**Emg1 18S rRNA (pseudouridine(1248)-N1)-methyltransferase, Rattus norvegicus [D3ZDS4]**

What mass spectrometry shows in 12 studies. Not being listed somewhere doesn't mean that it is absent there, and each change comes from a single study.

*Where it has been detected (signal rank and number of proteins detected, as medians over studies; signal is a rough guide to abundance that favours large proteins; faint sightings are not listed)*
thymus [no. 1100 of 3800 (1 study)]
heart primordium [no. 2300 of 7200 (1 study)]
primitive heart tube [no. 2800 of 7100 (1 study)]
INS-1E cells [no. 3400 of 10000 (1 study)]
INS-1 cells [no. 2800 of 5000 (1 study)]
astrocytes [no. 2400 of 3700 (1 study)]
atrial cardiomyocytes [no. 3000 of 4400 (1 study)]
NR8383 cells [no. 4000 of 6000 (1 study)]
neurointermediate lobe of pituitary [no. 4600 of 7400 (2 studies, 4600 to 4700)]

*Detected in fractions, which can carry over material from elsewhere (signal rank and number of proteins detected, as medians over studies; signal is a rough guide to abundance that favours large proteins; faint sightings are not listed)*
INS-1E cells, nucleus [no. 1400 of 9300 (1 study)]
INS-1E cells, membranes [no. 1900 of 9300 (1 study)]

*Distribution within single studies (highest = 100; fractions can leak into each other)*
fractions of INS-1E cells: nucleus 100, membranes 45, whole 21, cytoplasm 4

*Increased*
membrane-enriched fraction of rat L6 myoblast cell line differentiated into myotubes | 3 days of differentiation vs undifferentiated myoblasts | 1.7x (n=3)
membrane-enriched fraction of rat L6 myoblast cell line differentiated into myotubes | 7-day myotubes vs undifferentiated myoblasts | 1.8x (n=3)
lung tissue of rats | 24 h after oleic acid vs before treatment | 1.6x (n=3)
neonatal rat ventricular myocytes in culture | Tbx18 transduction vs GFP transduction | 1.4x (n=5)

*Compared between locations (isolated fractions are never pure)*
Rattus norvegicus INS-1E cells | cytoplasm vs total lysate | 6.7x lower (n=3)
Rattus norvegicus INS-1E cells | membrane fraction vs total lysate | 1.8x higher (n=3)
Rattus norvegicus INS-1E cells | nucleus vs total lysate | 4.4x higher (n=3)